Title: BUD23, 18S rRNA (guanine-N(7))-methyltransferase, Bos taurus

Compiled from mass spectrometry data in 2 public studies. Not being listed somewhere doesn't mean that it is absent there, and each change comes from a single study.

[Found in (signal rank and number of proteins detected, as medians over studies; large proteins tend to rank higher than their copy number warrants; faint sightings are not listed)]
  myoblasts  rank 1800 of 4800 (1 study)
  testis  rank 2700 of 4400 (1 study)

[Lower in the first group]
  conventional differentiation medium vs undifferentiated myoblasts in myoblast medium — primary bovine myoblast lines derived from skeletal muscle and expanded in culture — 1.6× (n=2)